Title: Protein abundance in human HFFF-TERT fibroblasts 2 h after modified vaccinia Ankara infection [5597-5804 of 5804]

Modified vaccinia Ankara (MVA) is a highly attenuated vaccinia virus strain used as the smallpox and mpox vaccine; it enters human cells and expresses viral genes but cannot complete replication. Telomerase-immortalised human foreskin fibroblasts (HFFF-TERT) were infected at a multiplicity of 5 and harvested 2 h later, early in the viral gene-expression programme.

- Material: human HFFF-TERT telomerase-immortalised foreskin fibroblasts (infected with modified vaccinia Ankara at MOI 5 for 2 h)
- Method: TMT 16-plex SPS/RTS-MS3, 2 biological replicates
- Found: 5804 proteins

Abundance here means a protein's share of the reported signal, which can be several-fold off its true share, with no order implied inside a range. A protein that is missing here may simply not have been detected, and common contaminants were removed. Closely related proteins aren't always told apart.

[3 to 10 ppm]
symbol	matched species
ADAM19	Homo sapiens
AGPAT1	Homo sapiens
ALG12	Homo sapiens
ANKRD54	Homo sapiens
ANKS1A	Homo sapiens
ARHGAP42	Homo sapiens
ARID3A	Homo sapiens
BCL7C	Homo sapiens
BICRA	Homo sapiens
BLTP3B	Homo sapiens
BLZF1	Homo sapiens
BRCA2	Homo sapiens
BRCC3	Homo sapiens
BUB1	Homo sapiens
BUD13	Homo sapiens
C1orf52	Homo sapiens
CAMK4	Homo sapiens
CCDC9B	Homo sapiens
CCNL1	Homo sapiens
CDCA3	Homo sapiens
CDK2AP2	Homo sapiens
CENPU	Homo sapiens
CEP97	Homo sapiens
CHAC2	Homo sapiens
CIAO2A	Homo sapiens
CIC	Homo sapiens
CLASRP	Homo sapiens
CNKSR3	Homo sapiens
CNTLN	Homo sapiens
COA4	Homo sapiens
COA6	Homo sapiens
CRTC2	Homo sapiens
CTBS	Homo sapiens
CTNNAL1	Homo sapiens
CYB5R4	Homo sapiens
DDI2	Homo sapiens
DNAAF2	Homo sapiens
DPP7	Homo sapiens
EBAG9	Homo sapiens
EFEMP1	Homo sapiens
ELAC1	Homo sapiens
ELOF1	Homo sapiens
EPC2	Homo sapiens
ERO1B	Homo sapiens
ESPL1	Homo sapiens
ETS1	Homo sapiens
FAM241A	Homo sapiens
FAM32A	Homo sapiens
FASTKD1	Homo sapiens
FASTKD3	Homo sapiens
FAT4	Homo sapiens
FBXL12	Homo sapiens
FILIP1L	Homo sapiens
FIRRM	Homo sapiens
FOXP1	Homo sapiens
GAS2L3	Homo sapiens
GATD1	Homo sapiens
GEM	Homo sapiens
GPRASP2	Homo sapiens
GPT2	Homo sapiens
GTF2H4	Homo sapiens
HASPIN	Homo sapiens
IFRD2	Homo sapiens
IL1RAP	Homo sapiens
ILRUN	Homo sapiens
INA	Homo sapiens
IPO13	Homo sapiens
IRF2BP2	Homo sapiens
JMJD6	Homo sapiens
KCTD5	Homo sapiens
KIAA1191	Homo sapiens
KIF18B	Homo sapiens
LLPH	Homo sapiens
LRRC45	Homo sapiens
LYRM7	Homo sapiens
MAP2K6	Homo sapiens
MAPK8IP3	Homo sapiens
MBNL2	Homo sapiens
MED19	Homo sapiens
MED21	Homo sapiens
MED22	Homo sapiens
MED9	Homo sapiens
METTL2B	Homo sapiens
MEX3D	Homo sapiens
MRM1	Homo sapiens
MRPL18	Homo sapiens
MRPL52	Homo sapiens
MRTFA	Homo sapiens
MSX2	Homo sapiens
MTERF3	Homo sapiens
MVA025	Vaccinia virus
MVA045	Vaccinia virus
MVA131L	Vaccinia virus
MVA146	Vaccinia virus
NAB1	Homo sapiens
NAGLU	Homo sapiens
NDE1	Homo sapiens
NFKBIZ	Homo sapiens
NFYB	Homo sapiens
NHLRC3	Homo sapiens
NSL1	Homo sapiens
NUDT3	Homo sapiens
P2RX4	Homo sapiens
PAN2	Homo sapiens
PAXX	Homo sapiens
PDF	Homo sapiens
PHACTR2	Homo sapiens
PHF20L1	Homo sapiens
PIAS1	Homo sapiens
PITPNM1	Homo sapiens
PLCL2	Homo sapiens
PODXL	Homo sapiens
POP4	Homo sapiens
PPCDC	Homo sapiens
PPP3CC	Homo sapiens
PSTPIP2	Homo sapiens
PTGR3	Homo sapiens
PYROXD1	Homo sapiens
R3HDM2	Homo sapiens
RABL2B	Homo sapiens
RBM4B	Homo sapiens
RBPMS	Homo sapiens
REPIN1	Homo sapiens
RFT1	Homo sapiens
RIC8B	Homo sapiens
RIDA	Homo sapiens
RMDN2	Homo sapiens
RNF126	Homo sapiens
RNF34	Homo sapiens
RPP14	Homo sapiens
RSBN1	Homo sapiens
RUNX1	Homo sapiens
SCO1	Homo sapiens
SENP6	Homo sapiens
SGF29	Homo sapiens
SGK3	Homo sapiens
SGO2	Homo sapiens
SHC3	Homo sapiens
SHFL	Homo sapiens
SHROOM2	Homo sapiens
SIRT2	Homo sapiens
SLC39A14	Homo sapiens
SNRNP48	Homo sapiens
SNX30	Homo sapiens
SP3	Homo sapiens
SP4	Homo sapiens
SPG7	Homo sapiens
SPHK1	Homo sapiens
ST3GAL1	Homo sapiens
STEEP1	Homo sapiens
STIM2	Homo sapiens
STX16	Homo sapiens
STX6	Homo sapiens
SYVN1	Homo sapiens
TAF13	Homo sapiens
TAF3	Homo sapiens
TAF5	Homo sapiens
TAF6	Homo sapiens
TANK	Homo sapiens
TERT	Homo sapiens
TFPI2	Homo sapiens
TGFBI	Homo sapiens
TIMELESS	Homo sapiens
TINF2	Homo sapiens
TOB2	Homo sapiens
TRAK1	Homo sapiens
TRMT61A	Homo sapiens
TRPS1	Homo sapiens
TSC22D2	Homo sapiens
TUBG1	Homo sapiens
UBASH3A	Homo sapiens
UNKL	Homo sapiens
URB1	Homo sapiens
USP30	Homo sapiens
WAC	Homo sapiens
WDR6	Homo sapiens
WDR74	Homo sapiens
WWC3	Homo sapiens
ZBTB1	Homo sapiens
ZC3H12C	Homo sapiens
ZFAND2B	Homo sapiens
ZNF280C	Homo sapiens

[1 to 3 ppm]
- ANKRD35
- CARD9
- CBLL1
- CD40
- CDC45
- CKB
- CNTROB
- COL5A2
- CRBN
- DNAJB5
- FUCA1
- GAA
- GPAM
- INPP5A
- METAP1D
- NDUFAF5
- NUS1
- RBKS
- SH2B1
- SOCS2
- TLE1
- TNRC6A
- TRMT10A
- VEPH1
- ZCCHC7
- ZCCHC9